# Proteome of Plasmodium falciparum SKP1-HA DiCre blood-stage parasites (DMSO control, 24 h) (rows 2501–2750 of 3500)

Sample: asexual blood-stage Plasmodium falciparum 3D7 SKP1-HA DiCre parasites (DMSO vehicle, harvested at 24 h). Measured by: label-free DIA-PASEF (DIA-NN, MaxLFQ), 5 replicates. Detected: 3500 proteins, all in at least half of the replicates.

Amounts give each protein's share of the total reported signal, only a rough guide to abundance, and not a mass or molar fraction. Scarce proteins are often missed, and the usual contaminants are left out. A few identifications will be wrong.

tRNA (guanine-N(7)-)-methyltransferase (PF3D7_1127300) [Q8II90]: 27 ppm; AAA family ATPase, putative (PF3D7_0407900) [Q9U0K7]: 26 ppm; Mediator of RNA polymerase II transcription subunit 10, putative (PF3D7_0707600) [Q8IC13]: 26 ppm; Uncharacterized protein (PF3D7_1317600) [C0H5C1]: 26 ppm; Uncharacterized protein (PF3D7_0614900) [C6KSZ0]: 26 ppm; Putative E3 ubiquitin-protein ligase protein PFF1365c (PFF1365c) [C6KTB7]: 26 ppm; Nicotinamide/nicotinic acid mononucleotide adenylyltransferase (PF3D7_1327600) [Q8IE38]: 26 ppm; Uncharacterized protein (PF3D7_0322700) [O97298]: 26 ppm; HORMA domain protein, putative (PF3D7_1309400) [Q8IEM0]: 26 ppm; Origin recognition complex subunit 5 (ORC5) [O96237]: 26 ppm; Oxidation resistance protein 1 (PF3D7_0919800) [Q8I2V5]: 26 ppm; Rab GTPase activator and protein kinase, putative (PF3D7_0724000) [C0H4P1]: 26 ppm; Myosin-specific chaperone UNC, putative (PF3D7_1420200) [Q8ILP8]: 26 ppm; Heptatricopeptide repeat-containing protein, putative (PF3D7_0924200) [Q8I2R5]: 26 ppm; O96139: 26 ppm.
Plasmodium RESA N-terminal domain-containing protein (PF3D7_1252800) [Q8I4Q8]: 26 ppm; Uncharacterized protein (PF3D7_1470200) [Q8IKD6]: 26 ppm; Tubby domain-containing protein, putative (PF3D7_1406100) [Q8IM33]: 26 ppm; Rhoptry surface protein CERLI1 (CERLI1) [O96188]: 26 ppm; RNA helicase (PF3D7_1031500) [Q8IJ90]: 26 ppm; BSD domain-containing protein (PF3D7_0323600) [O97305]: 26 ppm; DNA-directed RNA polymerase II subunit RPB4, putative (PF3D7_1404000) [Q8IM54]: 26 ppm, seen in 3 of 5; Subtilisin-like protease 2 (SUB2) [Q8IHZ5]: 26 ppm; Mitochondrial chaperone BCS1, putative (PF3D7_0603200) [C6KSN2]: 26 ppm; Mon2/Sec7/BIG1-like dimerisation and cyclophilin-binding domain-containing protein (PF3D7_1452600) [Q8IKV0]: 26 ppm; Duffy binding-like merozoite surface protein (PF3D7_1035700) [Q8IJ52]: 26 ppm; Uncharacterized protein (PF3D7_1303300) [Q8IET2]: 26 ppm; rRNA-processing protein FCF1, putative (PF3D7_0818400) [C0H4V7]: 26 ppm; HID1 domain-containing protein, putative (PF3D7_1433100) [Q8ILD2]: 26 ppm; Uncharacterized protein (PF3D7_0703000) [Q8IC40]: 26 ppm.
AP-3 complex subunit mu, putative (PF3D7_1440700) [Q8IL63]: 26 ppm; Exonuclease 1 (PF3D7_0725000) [Q8IBK1]: 26 ppm; DNA helicase (PF3D7_1211300) [Q8I5T7]: 26 ppm; Gamma-tubulin complex component, putative (PF3D7_1443600) [Q8IL35]: 26 ppm; Uncharacterized protein (PF3D7_0914100) [C0H536]: 25 ppm; AP complex subunit sigma (PF3D7_1250500) [A0A144A372]: 25 ppm, seen in 4 of 5; rRNA-processing protein, putative (PF3D7_1225400) [Q8I5G3]: 25 ppm; aminodeoxychorismate synthase (PF3D7_0922400) [Q8I2T0]: 25 ppm; DnaJ protein, putative (PF3D7_1411300) [Q8ILY2]: 25 ppm; Ribonuclease P protein subunit p29, putative (PF3D7_0627900) [C6KTB5]: 25 ppm; Armadillo repeat protein, putative (PF3D7_0925800) [Q8I2Q1]: 25 ppm; P1/s1 nuclease, putative (PF3D7_1411900) [Q8ILX6]: 25 ppm; Apicomplexan specific coiled coil protein (PF3D7_0513100) [C0H4D5]: 25 ppm, seen in 4 of 5; Zinc finger protein, putative (PF3D7_0517900) [C0H4E5]: 25 ppm; Uncharacterized protein (PF3D7_0713900) [C0H4M8]: 25 ppm.
Elongation factor Tu, putative (PF3D7_1348300) [Q8IDL6]: 25 ppm; Bis(5'-adenosyl)-triphosphatase (PF3D7_1436900) [Q8IL97]: 25 ppm; Selenocysteine-specific elongation factor, putative (PF3D7_0110100) [Q8I243]: 25 ppm; Protein MAM3, putative (PF3D7_0932100) [C0H584]: 25 ppm; Phytanoyl-CoA dioxygenase (PF3D7_0503900) [Q8I462]: 25 ppm; Protein Isd11 (Isd11) [Q8IEK7]: 25 ppm; Palmitoyltransferase (PF3D7_0528400) [Q8I3I3]: 25 ppm; Protein farnesyltransferase/geranylgeranyltransferase type-1 subunit alpha (PF3D7_1242600) [Q8I503]: 25 ppm; Uncharacterized protein (PF3D7_0626200) [C6KT98]: 25 ppm, seen in 4 of 5; U2 snRNA/tRNA pseudouridine synthase, putative (PF3D7_1035000) [Q8IJ59]: 25 ppm; Serine repeat antigen 4 (PF3D7_0207700) [O96164]: 25 ppm; Nucleotidyltransferase, putative (PF3D7_1232900) [A0A144A2R0]: 25 ppm, seen in 4 of 5; Plasmodium RESA N-terminal domain-containing protein (PF3D7_1476200) [Q8IK76]: 25 ppm; Variant-silencing SET domain-containing protein (SETVS) [Q8IE95]: 25 ppm; WD repeat-containing protein 82, putative (PF3D7_1243800) [Q8I4Z2]: 25 ppm.
Origin recognition complex subunit 1 (PF3D7_1334100) [A0A5K1K8V1]: 25 ppm; IMP1-like protein, putative (PF3D7_0730400) [Q8IBF5]: 25 ppm; Conserved oligomeric Golgi complex subunit 4, putative (PF3D7_0615800) [C6KSZ9]: 25 ppm; D-aminoacyl-tRNA deacylase (DTD) [Q8IIS0]: 25 ppm, seen in 4 of 5; Histone acetyltransferase subunit NuA4, putative (PF3D7_0809500) [C0H4T2]: 24 ppm; P-loop containing nucleoside triphosphate hydrolase, putative (PF3D7_0111300) [Q8I233]: 24 ppm; Calcium-dependent protein kinase 2 (CDPK2) [Q8ICR0]: 24 ppm, seen in 4 of 5; Repressor of RNA polymerase III transcription MAF1 (PF3D7_0416500) [Q8I1S2]: 24 ppm, seen in 4 of 5; Uncharacterized protein (PF3D7_1232600) [Q8I596]: 24 ppm; Ribonuclease H2 subunit C, putative (PF3D7_0915200) [Q8I300]: 24 ppm; Uncharacterized protein (PF3D7_0508900) [Q8I414]: 24 ppm; RAP domain-containing protein (PF3D7_0621700) [C6KT54]: 24 ppm; Tetratricopeptide repeat protein (PF3D7_1236300) [Q8I560]: 24 ppm; Microtubule-associated protein Jupiter (PF3D7_0203400) [Q8I668]: 24 ppm; Uncharacterized protein (PF3D7_1128900) [A0A143ZYW1]: 24 ppm.
KIF-binding protein (PF3D7_1326900) [C0H5E2]: 24 ppm; PIPK domain-containing protein (PF3D7_1412400) [Q8ILX0]: 24 ppm; Uncharacterized protein (PF3D7_1350300) [A0A5K1K8F9]: 24 ppm; Vacuolar protein sorting-associated protein 52, putative (PF3D7_1323800) [A0A5K1K8G8]: 24 ppm; Tetratricopeptide repeat protein, putative (PF3D7_1108900) [Q8IIR4]: 24 ppm; Protein phosphatase PPM12, putative (PF3D7_0704800) [Q8IC22]: 24 ppm; Succinate dehydrogenase [ubiquinone] iron-sulfur subunit, mitochondrial (PF3D7_1212800) [Q8I5S5]: 24 ppm; Maf-like protein, putative (PF3D7_0906300) [Q8I386]: 24 ppm; PDZ domain-containing protein (PF3D7_0307800) [O77318]: 24 ppm; Uncharacterized protein (PF3D7_1457600) [Q8IKQ4]: 24 ppm; Vacuolar protein sorting-associated protein 53, putative (PF3D7_0727000) [Q8IBI7]: 24 ppm; Leucine-rich repeat protein (PF3D7_0906700) [C0H521]: 24 ppm; PUM-HD domain-containing protein (PF3D7_1035900) [Q8IJ49]: 24 ppm; Negative elongation factor A, putative (PF3D7_0713800) [Q8IBV9]: 24 ppm; Beta-catenin-like protein 1, putative (PF3D7_1138600) [Q8IHX9]: 24 ppm.
Geranylgeranyl transferase type-2 subunit beta (PF3D7_0602500) [C6KSM5]: 24 ppm; Uncharacterized protein (PF3D7_1343500) [A0A5K1K8C4]: 24 ppm, seen in 4 of 5; Zinc finger protein, putative (PF3D7_0804300) [Q8IAN9]: 24 ppm; RING zinc finger protein, putative (PF3D7_1123300) [Q8IID0]: 24 ppm; RFTS domain-containing protein (PF3D7_1448500) [Q8IKY8]: 24 ppm; Lysine-specific histone demethylase, putative (PF3D7_0801900) [C0H4R0]: 24 ppm; Uncharacterized protein (PF3D7_0727100) [C0H4P6]: 24 ppm; Pre-mRNA-splicing factor CWC26, putative (PF3D7_1246600) [Q8I4W6]: 24 ppm; Plasmodium RESA N-terminal domain-containing protein (PF3D7_0831500) [A0A143ZW02]: 24 ppm; RWD domain-containing protein, putative (PF3D7_1355900) [Q8IDE3]: 24 ppm; Exosome complex component CSL4, putative (PF3D7_0720000) [Q8IBQ2]: 24 ppm, seen in 4 of 5; Zinc finger protein, putative (PF3D7_1243100) [Q8I4Z8]: 24 ppm, seen in 4 of 5; Phosphatidylinositol 4-kinase, putative (PF3D7_0419900) [B9ZSJ6]: 24 ppm; DNA polymerase 1, putative (PF3D7_0625300) [C6KT89]: 24 ppm; Magnesium transporter (PF3D7_1427600) [Q8ILI8]: 24 ppm.
ADP/ATP carrier protein, putative (PF3D7_1004800) [Q8IJY9]: 24 ppm; AP2 domain transcription factor, putative (PF3D7_0802100) [Q8IAM1]: 24 ppm; Uncharacterized protein (PF3D7_0719800) [Q8IBQ4]: 24 ppm; Exoribonuclease II (PF3D7_0906000) [C0H520]: 23 ppm; Uncharacterized protein (PF3D7_1208500) [Q8I5W3]: 23 ppm, seen in 3 of 5; GPI transamidase component PIG-S (PF3D7_1248600) [Q8I4U8]: 23 ppm; 7-helix-1 protein (PF3D7_0525400) [Q8I3L1]: 23 ppm; Protein FAM32A (PF3D7_1233100) [Q8I591]: 23 ppm; Trafficking protein particle complex subunit 5 (TRAPPC5) [Q7KQM2]: 23 ppm, seen in 3 of 5; ribonuclease Z (PF3D7_1465300) [Q8IKI5]: 23 ppm; Tetratricopeptide repeat protein, putative (PF3D7_1342300) [A0A5K1K972]: 23 ppm; AP2 domain transcription factor (PF3D7_0604100) [C6KSN9]: 23 ppm; Dihydrouridine synthase, putative (PF3D7_0918800) [Q8I2W5]: 23 ppm; Dpy-19-like C-mannosyltransferase, putative (PF3D7_0806200) [C0H4S1]: 23 ppm; Partial CSTF domain-containing protein, putative (PF3D7_1028500) [Q8IJB9]: 23 ppm.
Kelch domain-containing protein, putative (PF3D7_1125800) [Q8IIA6]: 23 ppm; Selenoprotein (PF3D7_1403600) [Q8IM58]: 23 ppm, seen in 4 of 5; SET domain protein, putative (PF3D7_0827800) [Q8IBB0]: 23 ppm; Uncharacterized protein (PF3D7_0817600) [Q8IB11]: 23 ppm; HECT-type E3 ubiquitin transferase (PF3D7_1119400) [Q8IIH3]: 23 ppm; Rifin (PF3D7_1255100) [Q8I4N6]: 23 ppm; Ribonuclease, putative (PF3D7_1009200) [Q8IJV3]: 23 ppm; E3 SUMO-protein ligase NSE2, putative (PF3D7_1451300) [Q8IKW3]: 23 ppm; Glucosamine 6-phosphate N-acetyltransferase (PF3D7_0629000) [C6KTC5]: 23 ppm; Ubiquitin-conjugating enzyme E2, putative (PF3D7_1412900.1) [Q8ILW5]: 23 ppm; RRM domain-containing protein (PF3D7_0617300) [C6KT14]: 23 ppm; HAD domain ookinete protein, putative (PF3D7_1205200) [Q8I5Z3]: 23 ppm; Serine/threonine-protein phosphatase (PF3D7_1466100) [Q8IKH5]: 23 ppm; Mitochondrial carrier protein, putative (PF3D7_1368700) [Q8ID23]: 23 ppm; DNA topoisomerase (PF3D7_1347100) [Q8IDM7]: 23 ppm.
Cullin-1, putative (PF3D7_0811000) [Q8IAU5]: 23 ppm; Plasmepsin IX (PMIX) [Q8ILG2]: 23 ppm; Heptatricopeptide repeat-containing protein, putative (PF3D7_1443200) [Q8IL39]: 23 ppm; Rifin (PF3D7_0100400) [Q9NFB3]: 23 ppm; MORN repeat protein, putative (PF3D7_0511300) [Q8I3Z3]: 23 ppm; Uncharacterized protein (PF3D7_0505400) [Q8I448]: 22 ppm; Uncharacterized protein (PF3D7_1449600) [Q8IKX9]: 22 ppm; Calpain (PF3D7_1362400) [A0A5K1K8Q4]: 22 ppm; ATP-dependent protease, putative (PF3D7_1414900) [Q8ILU7]: 22 ppm; Protein phosphatase 1 regulatory subunit 21 N-terminal domain-containing protein (PF3D7_0406700) [C0H492]: 22 ppm; Protein-S-isoprenylcysteine O-methyltransferase (PF3D7_1236800) [Q8I555]: 22 ppm; Debranching enzyme-associated ribonuclease, putative (PF3D7_1220400) [Q8I5K9]: 22 ppm; Uncharacterized protein (PF3D7_1136200) [Q8II02]: 22 ppm, seen in 4 of 5; Patatin-like phospholipase, putative (PF3D7_0924000) [Q8I2R7]: 22 ppm; TBC domain protein, putative (PF3D7_1348500) [Q8IDL4]: 22 ppm.
Uncharacterized protein (PF3D7_0913700) [Q8I315]: 22 ppm, seen in 4 of 5; Mitochondrial ribosomal protein L46, putative (PF3D7_0626900) [C6KTA5]: 22 ppm; Uncharacterized protein (PF3D7_1457900) [Q8IKQ1]: 22 ppm; Asparagine synthase (PF3D7_1324000) [Q8IE77]: 22 ppm; Pfmc-2TM Maurer's cleft two transmembrane protein (PF3D7_1100800) [Q8IIY8]: 22 ppm; Signal peptidase complex subunit 1 (PF3D7_1433600) [Q8ILC7]: 22 ppm; ubiquitinyl hydrolase 1 (PF3D7_0403500) [Q8I1Z5]: 22 ppm; Uncharacterized protein (PF3D7_0528600) [C0H4G5]: 22 ppm; Rab-GAP TBC domain-containing protein (PF3D7_0323100) [O97299]: 22 ppm; Kinesin-8, putative (PF3D7_0319400) [O97277]: 22 ppm; Pre-mRNA-splicing factor CWC24, putative (PF3D7_1443800) [Q8IL33]: 22 ppm, seen in 4 of 5; Ubiquitin-related modifier 1 homolog (PF3D7_1138100) [Q8IHY3]: 22 ppm, seen in 3 of 5; PAP2-like protein, putative (PF3D7_0805600) [A0A143ZY93]: 22 ppm, seen in 4 of 5; Exosome complex component RRP41 (PF3D7_1427800) [Q8ILI7]: 22 ppm, seen in 4 of 5; Q8III1: 22 ppm.
Ribonuclease P/MRP protein subunit RPP1, putative (PF3D7_0621500) [C6KT53]: 22 ppm; Thioredoxin domain-containing protein (PF3D7_1234000) [Q8I582]: 22 ppm; Uncharacterized protein (PF3D7_1308000) [C0H5A5]: 22 ppm; Zinc finger protein, putative (PF3D7_1414100) [Q8ILV4]: 22 ppm; Ubiquitin carboxyl-terminal hydrolase MINDY, putative (PF3D7_1319100) [A0A5K1K970]: 22 ppm; ATP-dependent Clp protease proteolytic subunit (PF3D7_1436800) [Q8IL98]: 22 ppm; Uncharacterized protein (PF3D7_0725400) [Q8IBJ7]: 22 ppm; Protein farnesyltransferase subunit beta (PF3D7_1147500) [Q8IHP6]: 22 ppm; 30S ribosomal protein S9, putative (PF3D7_1413400) [Q8ILW1]: 22 ppm, seen in 4 of 5; Kelch domain-containing protein, putative (PF3D7_1205400) [Q8I5Z1]: 22 ppm; Helicase-associated domain-containing protein (PF3D7_1475200) [Q8IK86]: 22 ppm; Mitochondrial import inner membrane translocase subunit TIM22 (PF3D7_0627400) [C6KTB0]: 22 ppm; GPI transamidase subunit PIG-U, putative (PF3D7_1330700) [A0A5K1K957]: 22 ppm; C2H2-type domain-containing protein (PF3D7_0403400) [C0H487]: 22 ppm; Uncharacterized protein (PF3D7_1362800) [C0H5K3]: 22 ppm, seen in 3 of 5.
Uncharacterized protein (PF3D7_0407700) [Q9U0K9]: 22 ppm; DNA 3'-5' helicase (PF3D7_1037600) [Q8IJ31]: 22 ppm; Uncharacterized protein (PF3D7_1223500) [A0A144A125]: 22 ppm; DNA repair endonuclease XPF, putative (PF3D7_1368800) [Q8ID22]: 22 ppm; Uncharacterized protein (PF3D7_0929700) [A0A143ZXG1]: 21 ppm; Exonuclease 1 (PF3D7_1003700) [Q8IK00]: 21 ppm; RING zinc finger protein, putative (PF3D7_1405700) [Q8IM37]: 21 ppm; Uncharacterized protein (PF3D7_1233400) [A0A144A1C7]: 21 ppm; Sox C-terminal domain-containing protein (PF3D7_1138000) [Q8IHY4]: 21 ppm; Nucleic acid binding protein, putative (PF3D7_1107100) [Q8IIT2]: 21 ppm; Heptatricopeptide repeat-containing protein, putative (PF3D7_1009900) [Q8IJU6]: 21 ppm; DNA polymerase theta, putative (PF3D7_1331100) [C0H5F0]: 21 ppm; GDP dissociation inhibitor, putative (PF3D7_1038100) [Q8IJ27]: 21 ppm; AP2 domain transcription factor AP2Tel (PF3D7_0622900) [C6KT65]: 21 ppm; Uncharacterized protein (PF3D7_0933300) [C0H587]: 21 ppm.
tRNA (guanine(9)-N(1))-methyltransferase (PF3D7_1119100) [Q8IIH6]: 21 ppm; Spindle assembly abnormal protein 6, putative (PF3D7_0607600) [C6KSS4]: 21 ppm; Zinc finger protein, putative (PF3D7_1402400) [Q8IM65]: 21 ppm; ATP synthase-associated protein, putative (PF3D7_1303000) [Q8IET5]: 21 ppm; Endonuclease III homolog (NTH1) [C6KSY9]: 21 ppm; Histone-lysine N-methyltransferase SET7 (PF3D7_1115200) [Q8IIL1]: 21 ppm; Uncharacterized protein (PF3D7_1320700) [Q8IEA7]: 21 ppm; Uncharacterized protein (PF3D7_0506500) [C0H4C9]: 21 ppm; Uncharacterized protein (PF3D7_1450500) [Q8IKX1]: 21 ppm; non-specific serine/threonine protein kinase (PF3D7_1200800) [Q8I637]: 21 ppm; Uncharacterized protein (PF3D7_0911200) [Q8I340]: 21 ppm; CWC16 domain-containing protein, putative (PF3D7_1015100) [Q8IJP4]: 21 ppm, seen in 4 of 5; AAA family ATPase, putative (PF3D7_0806000) [C0H4S0]: 21 ppm; FAD-dependent monooxygenase, putative (PF3D7_0815300) [Q8IAZ0]: 21 ppm; Phosphoacetylglucosamine mutase, putative (PF3D7_1130000) [Q8II63]: 21 ppm.
Cleavage and polyadenylation specificity factor, putative (PF3D7_0318600) [O77371]: 21 ppm; Ribosome maturation factor RimM, putative (PF3D7_1032000) [Q8IJ86]: 21 ppm; AP2 domain transcription factor, putative (PF3D7_1456000) [Q8IKR9]: 21 ppm; DNA 3'-5' helicase (PF3D7_1429900) [Q8ILG5]: 21 ppm; BRCT domain-containing protein (PF3D7_0106000) [B9ZSI3]: 21 ppm; Uncharacterized protein (PF3D7_0913600) [Q8I316]: 21 ppm; Vacuolar-sorting protein SNF7, putative (PF3D7_1243500) [A0A144A0N0]: 21 ppm; Nuclear import protein MOG1, putative (PF3D7_1346200) [A0A5K1K8D5]: 21 ppm; Falcipain-2b (FP2B) [Q8I6U5]: 21 ppm; Cyclin 1 (PF3D7_1463700) [Q8IKK0]: 21 ppm; DEAD/DEAH box helicase, putative (PF3D7_1425400) [Q8ILK9]: 21 ppm; ADP-ribosylation factor, putative (PF3D7_0920500) [Q8I2U8]: 21 ppm; Cytoplasmic tRNA 2-thiolation protein 2, putative (PF3D7_1441000) [Q8IL60]: 21 ppm; methylated diphthine methylhydrolase (PF3D7_0608000) [C6KSS8]: 21 ppm; Uncharacterized protein (PF3D7_0928700) [Q8I2M2]: 21 ppm.
Fam-b protein (PF3D7_0532500) [Q8I3E9]: 21 ppm; Uncharacterized protein (PF3D7_0703700) [Q8IC33]: 20 ppm; Uncharacterized protein (PF3D7_0112900) [Q9U0N2]: 20 ppm; Uncharacterized protein (PF3D7_1226000) [Q8I5F7]: 20 ppm; Ribulose-phosphate 3-epimerase (PF3D7_1219900) [Q8I5L3]: 20 ppm, seen in 4 of 5; Uncharacterized protein (PF3D7_1327000) [A0A5K1K8S6]: 20 ppm; Uncharacterized protein (PF3D7_1456900) [Q8IKR0]: 20 ppm, seen in 4 of 5; Origin recognition complex subunit 1 (ORC1) [Q8I615]: 20 ppm; ATPase AAA-type core domain-containing protein (PF3D7_0313400) [O77339]: 20 ppm; 1-deoxy-D-xylulose 5-phosphate reductoisomerase, apicoplastic (DXR) [Q8IKG4]: 20 ppm; Serine/threonine protein kinase, putative (PF3D7_1338900) [A0A5K1K8V9]: 20 ppm; AP2 domain transcription factor AP2-O2, putative (PF3D7_0516800) [Q8I3U0]: 20 ppm; WD repeat-containing protein, putative (PF3D7_1459200) [Q8IKN9]: 20 ppm; ABC transporter B family member 5, putative (PF3D7_1339900) [A0A5K1K993]: 20 ppm; Uncharacterized protein (PF3D7_0825000) [C0H4X7]: 20 ppm.
Trafficking protein particle complex subunit 2-like protein, putative (PF3D7_0816700) [C0H4V0]: 20 ppm, seen in 4 of 5; Thioredoxin domain-containing protein (PF3D7_1013700) [Q8IJQ8]: 20 ppm; Uncharacterized protein (PF3D7_0920400) [Q8I2U9]: 20 ppm; Uncharacterized protein (PF3D7_0415200) [Q8I1T6]: 20 ppm; Cytoplasmic tRNA 2-thiolation protein 1 (PF3D7_0612600) [C6KSW9]: 20 ppm; Thrombospondin-related apical membrane protein (PF3D7_1218000) [Q8I5M8]: 20 ppm; Mitochondrial inner membrane protease ATP23, putative (PF3D7_1441700) [Q8IL53]: 20 ppm; Erythrocyte membrane protein 1, PfEMP1 (PF3D7_0712800) [Q8IBW8]: 20 ppm, seen in 4 of 5; Putative metal ion transporter ZIPCO (ZIPCO) [Q8IJI1]: 20 ppm, seen in 4 of 5; RAP protein, putative (PF3D7_0707800) [Q8IC11]: 20 ppm.